PXP2, Peroxisomal protein 2 in Saccharomyces cerevisiae

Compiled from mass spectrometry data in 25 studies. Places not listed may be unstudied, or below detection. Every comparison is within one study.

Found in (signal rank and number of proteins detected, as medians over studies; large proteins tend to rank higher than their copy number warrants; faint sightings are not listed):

* cultured cells [rank 2200 of 3800 (24 studies, middle half 1800 to 2300)]

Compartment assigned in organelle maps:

* peroxisome [yeast cells]

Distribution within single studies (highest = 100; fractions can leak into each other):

* fractions of cultured cells: 3,000 g pellet 100, 1,000 g pellet 79, 6,000 g pellet 44, 24,000 g pellet 36, down to cytosol 4

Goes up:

* pho81 deletion vs wild type, both under phosphate starvation [Saccharomyces cerevisiae W303-derived yeast cells]: 1.5x (n=3)
* atg13 pho81 double deletion vs wild type, both under phosphate starvation [Saccharomyces cerevisiae W303-derived yeast cells]: 1.5x (n=3)

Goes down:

* desiccated and rehydrated soluble fraction vs total lysate [clarified lysate of Saccharomyces cerevisiae BY4742 cells from log-phase culture]: 1.6x (n=3)
* 37 °C vs 23 °C in wild type [mitochondria isolated from Saccharomyces cerevisiae YPH499 cells]: 1.6x (n=4)